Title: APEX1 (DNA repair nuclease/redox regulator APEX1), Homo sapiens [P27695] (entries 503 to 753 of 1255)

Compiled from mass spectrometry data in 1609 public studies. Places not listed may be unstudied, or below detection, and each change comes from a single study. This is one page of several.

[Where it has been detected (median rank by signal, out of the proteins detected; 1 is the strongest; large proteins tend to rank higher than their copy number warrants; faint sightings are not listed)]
CHLA-266 cells [no. 470 of 2700 (1 study)]
embryoid bodies [no. 770 of 7200 (1 study)]
skin fibroblasts [no. 570 of 3900 (10 studies, middle half 460 to 750)]
Expi293F cells [no. 530 of 3400 (1 study)]
myotubes [no. 460 of 2500 (3 studies, 330 to 750)]
BJ fibroblasts [no. 450 of 2500 (1 study)]
NCI-H1568 cells [no. 770 of 7200 (1 study)]
lymph node perfusate [no. 350 of 1500 (1 study)]
dorsal subventricular zone [no. 260 of 770 (1 study)]
pericytes [no. 740 of 6500 (1 study)]
Panc 10.05 cells [no. 680 of 5500 (1 study)]
HPAC cells [no. 450 of 2400 (3 studies, 350 to 580)]
QH cells [no. 550 of 3500 (1 study)]
BJ-5ta cells [no. 740 of 6400 (1 study)]
pancreatic cancer cells [no. 730 of 6300 (3 studies, 460 to 820)]
glioblastoma [no. 540 of 3400 (8 studies, middle half 480 to 570)]
Huh7 cells (Homo sapiens with MERS coronavirus) [no. 770 of 6900 (1 study)]
internal thoracic artery endothelial cells [no. 510 of 3000 (1 study)]
AC16 cells (Homo sapiens with Severe acute respiratory syndrome coronavirus 2) [no. 610 of 4400 (1 study)]
LN-229 cells [no. 410 of 2000 (2 studies, 350 to 470)]
pancreatic tumor [no. 660 of 5100 (4 studies, 420 to 710)]
SW1710 cells [no. 470 of 2500 (1 study)]
brown adipocytes [no. 510 of 3100 (1 study)]
iPSC-derived podocytes [no. 540 of 3400 (1 study)]
breast tumor [no. 530 of 3200 (9 studies, middle half 400 to 590)]
MelJuSo cells [no. 670 of 5000 (2 studies, 500 to 840)]
Calu-3 cells [no. 810 of 7400 (2 studies, 650 to 970)]
skin organoid epidermis [no. 790 of 7100 (1 study)]
mammary epithelial and breast cancer cell lines [no. 620 of 4300 (1 study)]
VM-Cub-1 cells [no. 460 of 2400 (1 study)]
colorectal tumor [no. 600 of 4000 (5 studies, 360 to 720)]
RPTEC/TERT1 cells [no. 550 of 3300 (2 studies, 420 to 670)]
P12-ICHIKAWA cells [no. 550 of 3300 (1 study)]
iPSC-derived astrocytes [no. 780 of 6800 (4 studies, 360 to 1100)]
macrophages [no. 570 of 3600 (2 studies, 500 to 640)]
NCI-H292 cells [no. 430 of 2000 (1 study)]
epidermis of skin equivalent [no. 580 of 3700 (1 study)]
hTERT RPE-1 cells [no. 810 of 7100 (3 studies, 570 to 970)]
pancreatic stellate cells [no. 490 of 2600 (2 studies, 300 to 680)]
trophoblast stem cells [no. 690 of 5200 (2 studies, 510 to 880)]
Patu-T cells [no. 500 of 2800 (1 study)]
telencephalic organoids [no. 740 of 5900 (1 study)]
MDA-MB-436 cells [no. 390 of 1600 (1 study)]
KMS-34 cells [no. 660 of 4700 (1 study)]
A431/CCKBR cells [no. 570 of 3500 (1 study)]
intestinal organoids [no. 340 of 1200 (2 studies, 320 to 350)]
Caki-2 cells [no. 450 of 2100 (2 studies, 330 to 560)]
pancreatic islets [no. 670 of 4700 (3 studies, 500 to 800)]
B-ALL cells [no. 420 of 1800 (1 study)]
exocrine pancreas parenchyma [no. 490 of 2500 (1 study)]
HPDE cells [no. 500 of 2500 (1 study)]
NCI-H838 cells [no. 550 of 3100 (1 study)]
OMM2.3 cells [no. 570 of 3300 (1 study)]
MO3.13 cells [no. 420 of 1800 (4 studies, 230 to 1000)]
giant cell tumor of bone cells [no. 830 of 7000 (1 study)]
LNCaP-abl cells [no. 430 of 1900 (1 study)]
HCC1937 cells [no. 640 of 4100 (1 study)]
placenta barrier model [no. 840 of 7000 (1 study)]
maternal-fetal contact region [no. 350 of 1200 (1 study)]
striatum [no. 290 of 840 (1 study)]
SK-N-SH cells [no. 580 of 3300 (1 study)]
tumor-associated macrophages [no. 680 of 4700 (2 studies, 680 to 690)]
HK-2 cells [no. 680 of 4600 (2 studies, 650 to 720)]
bone marrow mesenchymal progenitor cells [no. 590 of 3500 (1 study)]
MCF7-TR cells [no. 360 of 1300 (1 study)]
PL45 cells [no. 510 of 2500 (1 study)]
prostate cancer organoids [no. 860 of 7100 (1 study)]
colon [no. 670 of 4300 (9 studies, middle half 580 to 700)]
HPNE cells [no. 720 of 4900 (1 study)]
embryo [no. 350 of 1200 (1 study)]
articular chondrocytes [no. 650 of 4000 (2 studies, 460 to 840)]
glomeruli [no. 630 of 3800 (2 studies, 580 to 690)]
triple-negative breast cancer cells [no. 490 of 2300 (1 study)]
H1299 cells [no. 880 of 7300 (3 studies, 460 to 1200)]
transplanted colon organoids [no. 700 of 4700 (1 study)]
testicular peritubular cells [no. 520 of 2600 (2 studies, 470 to 570)]
lung [no. 550 of 2900 (10 studies, middle half 390 to 610)]
tumor [no. 820 of 6200 (1 study)]
MSTO-211H spheroids [no. 200 of 360 (1 study)]
SUIT-2 cells [no. 500 of 2300 (2 studies, 410 to 580)]
T24 cells [no. 690 of 4400 (4 studies, 250 to 900)]
ACHN cells [no. 610 of 3400 (1 study)]
fibroblasts [no. 790 of 5700 (6 studies, 590 to 1400)]
SK-N-SH cells (Homo sapiens with Japanese encephalitis virus) [no. 600 of 3200 (1 study)]
uterine fluid [no. 520 of 2400 (1 study)]
luminal progenitor cells [no. 810 of 5800 (1 study)]
valve interstitial cells [no. 920 of 7600 (1 study)]
hematopoietic stem cells [no. 620 of 3500 (1 study)]
HFFF-TERT fibroblasts (Homo sapiens with human cytomegalovirus) [no. 810 of 5800 (1 study)]
brain [no. 730 of 4700 (5 studies, 400 to 2000)]
SK-N-SH cells (Homo sapiens with West Nile virus) [no. 600 of 3200 (1 study)]
WM989-A6-G3 cells [no. 180 of 280 (1 study)]
amniotic fluid cells [no. 560 of 2700 (1 study)]
KBM-7 cells [no. 930 of 7500 (1 study)]
HFFF2 cells (Homo sapiens with Human betaherpesvirus 5) [no. 890 of 6800 (1 study)]
MAST109 cells [no. 1000 of 8700 (1 study)]
cytotrophoblast progenitor cells [no. 580 of 2900 (1 study)]
pancreatic ductal adenocarcinoma cells [no. 410 of 1400 (1 study)]
olfactory mucosa [no. 620 of 3300 (1 study)]
Caki-1 cells [no. 570 of 2800 (2 studies, 490 to 650)]
meningioma [no. 440 of 1600 (2 studies, 280 to 590)]
Mast97 cells [no. 1000 of 8700 (1 study)]
DU145 cells [no. 860 of 6200 (2 studies, 490 to 1200)]
MCF10A cells [no. 640 of 3400 (11 studies, middle half 500 to 940)]
HSMM-C3 cells [no. 710 of 4100 (1 study)]
HCA2 fibroblasts [no. 490 of 2000 (1 study)]
dermal fibroblasts [no. 810 of 5300 (10 studies, middle half 530 to 1000)]
H441 cells [no. 960 of 7600 (3 studies, 310 to 1500)]
MDA-MB-415 cells [no. 700 of 4000 (1 study)]
ECRF24 cells [no. 640 of 3300 (1 study)]
monocyte-derived macrophages [no. 700 of 3900 (10 studies, middle half 640 to 780)]
kidney cortex [no. 630 of 3100 (3 studies, 590 to 1000)]
metastatic tumor [no. 510 of 2100 (1 study)]
HEK293T cells (Homo sapiens with Human immunodeficiency virus 2) [no. 320 of 820 (1 study)]
RERF-LC-KJ cells [no. 640 of 3300 (1 study)]
Huh7 cells (Homo sapiens with Poliovirus) [no. 480 of 1800 (1 study)]
786-O cells [no. 490 of 1900 (2 studies, 480 to 510)]
brainstem organoids [no. 620 of 3000 (1 study)]
AsPC-1 cells [no. 710 of 4000 (3 studies, 410 to 790)]
lung microvascular endothelial cells [no. 770 of 4600 (1 study)]
adipocytes [no. 690 of 3700 (2 studies, 660 to 720)]
blood serum [no. 410 of 1300 (1 study)]
ascending colon [no. 540 of 2300 (1 study)]
HFE cells [no. 470 of 1700 (1 study)]
olfactory neuroepithelial cells [no. 620 of 2900 (1 study)]
NUGC cells [no. 540 of 2200 (1 study)]
pancreas [no. 580 of 2600 (7 studies, 160 to 770)]
bone marrow mesenchymal stem cells [no. 730 of 4000 (3 studies, 700 to 1200)]
HMy2.C1R cells [no. 1000 of 7700 (1 study)]
breast lobules [no. 350 of 900 (1 study)]
pericytes (Homo sapiens with Human immunodeficiency virus 1 with Severe acute respiratory syndrome coronavirus 2) [no. 930 of 6500 (1 study)]
ileum [no. 690 of 3500 (1 study)]
pancreatic β-like cell spheroids [no. 560 of 2400 (1 study)]
iPSC-derived neural stem cells (Homo sapiens with Dengue virus) [no. 450 of 1500 (1 study)]
bone marrow mesenchymal stromal cells [no. 810 of 4800 (2 studies, 540 to 1100)]
urinary bladder [no. 650 of 3100 (2 studies, 600 to 700)]
A549-hACE2 cells [no. 960 of 6700 (1 study)]
pancreatic neuroendocrine neoplasm [no. 980 of 7000 (1 study)]
kidney [no. 650 of 3100 (8 studies, middle half 560 to 680)]
bone marrow stromal cells [no. 630 of 2800 (2 studies, 520 to 740)]
451Lu cells [no. 740 of 4000 (1 study)]
A549-hACE2 cells (Homo sapiens with Severe acute respiratory syndrome coronavirus 2) [no. 970 of 6700 (1 study)]
cerebellar white matter [no. 360 of 890 (1 study)]
C1R cells [no. 560 of 2200 (1 study)]
myoblasts [no. 620 of 2700 (2 studies, 390 to 840)]
KCNR cells [no. 1100 of 8700 (1 study)]
pericytes (Homo sapiens with Severe acute respiratory syndrome coronavirus 2) [no. 960 of 6500 (1 study)]
MKN cells [no. 560 of 2200 (1 study)]
intrahepatic cholangiocarcinoma cell lines [no. 620 of 2700 (1 study)]
osteoblasts [no. 1000 of 7100 (1 study)]
vertebral bone marrow [no. 330 of 760 (1 study)]
pancreatic ductal adenocarcinoma xenograft (Homo sapiens with Mus musculus) [no. 640 of 2800 (1 study)]
EBC-1 cells [no. 850 of 5000 (2 studies, 550 to 1200)]
oral squamous cell carcinoma [no. 820 of 4600 (1 study)]
bronchial epithelial cells (Homo sapiens with Severe acute respiratory syndrome coronavirus 2) [no. 890 of 5400 (1 study)]
drain fluid [no. 470 of 1500 (1 study)]
skin [no. 720 of 3400 (11 studies, middle half 680 to 860)]
AGS cells [no. 890 of 5300 (3 studies, 450 to 890)]
gastric tumor tissue immune cells [no. 500 of 1600 (1 study)]
bronchoalveolar lavage fluid (Homo sapiens with Severe acute respiratory syndrome coronavirus 2) [no. 330 of 720 (1 study)]
bone marrow stromal stem cells [no. 750 of 3700 (1 study)]
mesenchymal stem cells [no. 860 of 4800 (4 studies, 490 to 1900)]
pheochromocytoma cells [no. 750 of 3600 (1 study)]
pelvis [no. 920 of 5400 (1 study)]
synovial fibroblasts [no. 800 of 4100 (2 studies, 520 to 1100)]
bronchoalveolar lavage fluid [no. 540 of 1800 (3 studies, 290 to 630)]
limbal epithelial stem cells [no. 800 of 4100 (1 study)]
adipose-derived stem cells [no. 700 of 3100 (1 study)]
liver [no. 860 of 4700 (21 studies, middle half 700 to 930)]
monocyte-derived dendritic cells [no. 580 of 2100 (1 study)]
D283 Med cells [no. 1200 of 9600 (1 study)]
UMRC-2 cells [no. 620 of 2400 (1 study)]
pancreatic tumor epithelium [no. 710 of 3200 (1 study)]
coronary artery smooth muscle cells [no. 760 of 3600 (2 studies, 750 to 780)]
cardiac fibroblasts [no. 720 of 3200 (2 studies, 670 to 770)]
breast [no. 610 of 2300 (6 studies, 390 to 940)]
Hs68 cells [no. 440 of 1200 (1 study)]
mitral valve [no. 700 of 3000 (1 study)]
placenta [no. 510 of 1600 (3 studies, 460 to 700)]
BPH1 cells [no. 510 of 1600 (1 study)]
GP2d cells [no. 1000 of 6200 (1 study)]
pancreatic stroma [no. 580 of 2000 (1 study)]
renal proximal tubular epithelial cells [no. 1100 of 7500 (1 study)]
HFFF2 cells [no. 1100 of 6700 (1 study)]
Hs 766T cells [no. 640 of 2400 (2 studies, 620 to 650)]
Hs 578T cells [no. 990 of 5800 (1 study)]
MDA-MB-231-LM2 cells [no. 970 of 5600 (1 study)]
gingival crevicular fluid [no. 390 of 880 (1 study)]
SNU-423 cells [no. 1100 of 6600 (1 study)]
honeycomb cyst airway [no. 780 of 3500 (1 study)]
HaCaT cells (Homo sapiens with Human alphaherpesvirus 1) [no. 990 of 5800 (1 study)]
HEK293T cells (Homo sapiens with Human immunodeficiency virus 1) [no. 370 of 800 (1 study)]
renal proximal tubular epithelial cells (Homo sapiens with BK polyomavirus) [no. 1100 of 7500 (1 study)]
HCT-15 cells [no. 1000 of 5900 (2 studies, 450 to 1600)]
ovarian clear cell carcinoma cells [no. 1000 of 6100 (1 study)]
thoracic aorta [no. 1100 of 6800 (1 study)]
HSC-6 cells [no. 760 of 3200 (1 study)]
soleus muscle [no. 910 of 4700 (2 studies, 600 to 1200)]
prostate [no. 670 of 2500 (4 studies, 330 to 1400)]
olfactory bulb [no. 740 of 3000 (2 studies, 720 to 750)]
HFFF-TERT fibroblasts [no. 1100 of 6900 (2 studies, 1000 to 1200)]
bronchial epithelial cells [no. 820 of 3700 (3 studies, 690 to 820)]
bronchial epithelial cells (Homo sapiens with Severe acute respiratory syndrome-related coronavirus) [no. 990 of 5400 (1 study)]
vertebra [no. 1000 of 5700 (1 study)]
gingival fibroblasts (Homo sapiens with Human alphaherpesvirus 1) [no. 980 of 5200 (1 study)]
hepatic stellate cells [no. 1100 of 6400 (1 study)]
iPSC-derived neural stem cells (Homo sapiens with Zika virus) [no. 530 of 1500 (1 study)]
cultured breast cell line [no. 1100 of 6900 (1 study)]
esophagus [no. 800 of 3400 (5 studies, 630 to 1600)]
induced hepatocytes [no. 1100 of 5900 (1 study)]
iPSC-derived neural stem cells [no. 530 of 1500 (1 study)]
MRC-5 cells (Homo sapiens with Simian adenovirus Y25 with Severe acute respiratory syndrome coronavirus 2) [no. 1100 of 5900 (1 study)]
mammary gland [no. 430 of 950 (1 study)]
trigeminal ganglion [no. 660 of 2300 (1 study)]
RT-112 cells [no. 700 of 2600 (2 studies, 260 to 1100)]
OKF6/TERT1 cells [no. 900 of 4100 (1 study)]
circulating osteoprogenitor cells [no. 740 of 2900 (1 study)]
HFFF-TERT fibroblasts (Homo sapiens with Vaccinia virus) [no. 1200 of 6900 (2 studies, 1100 to 1300)]
T47D cells [no. 910 of 4300 (8 studies, middle half 670 to 1000)]
foreskin fibroblasts [no. 770 of 3000 (3 studies, 520 to 1600)]
MCF7 and T47D cells [no. 1200 of 7400 (1 study)]
3D intestinal model [no. 460 of 1100 (1 study)]
ABC-1 cells [no. 820 of 3300 (1 study)]
1411H cells [no. 650 of 2100 (1 study)]
iPSC-derived skeletal muscle cells [no. 480 of 1200 (1 study)]
craniopharyngioma [no. 850 of 3600 (1 study)]
aortic valve [no. 880 of 3800 (1 study)]
uterosacral ligament [no. 420 of 870 (1 study)]
OV231 cells [no. 1200 of 7200 (1 study)]
dorsolateral prefrontal cortex [no. 770 of 2800 (1 study)]
glioblastoma tumor [no. 810 of 3100 (1 study)]
nasal epithelium ALI culture [no. 950 of 4300 (1 study)]
amnion [no. 670 of 2100 (1 study)]
U251 cells [no. 1100 of 5400 (3 studies, 650 to 1300)]
CuFi-5 cells [no. 880 of 3700 (1 study)]
subplate [no. 420 of 830 (1 study)]
nasal epithelium ALI culture (Homo sapiens with Severe acute respiratory syndrome coronavirus 2) [no. 960 of 4300 (1 study)]
surgical drain fluid [no. 600 of 1700 (1 study)]
hepatocytes [no. 880 of 3500 (7 studies, 670 to 1300)]
infrarenal aorta [no. 720 of 2300 (1 study)]
melanoma tumor [no. 770 of 2700 (1 study)]
dermis [no. 750 of 2500 (2 studies, 420 to 1100)]
sonicate fluid [no. 780 of 2700 (1 study)]
myoblasts (Homo sapiens with Zika virus) [no. 850 of 3300 (1 study)]
proximal colon [no. 590 of 1600 (1 study)]
MRC-5 cells [no. 890 of 3500 (3 studies, 540 to 1100)]
heart left ventricle [no. 1100 of 5500 (3 studies, 1100 to 1200)]
hepatocyte spheroids [no. 850 of 3200 (3 studies, 700 to 850)]
A-498 cells [no. 1100 of 5300 (2 studies, 680 to 1500)]
SGBS preadipocytes [no. 780 of 2600 (1 study)]
distal colon [no. 600 of 1600 (1 study)]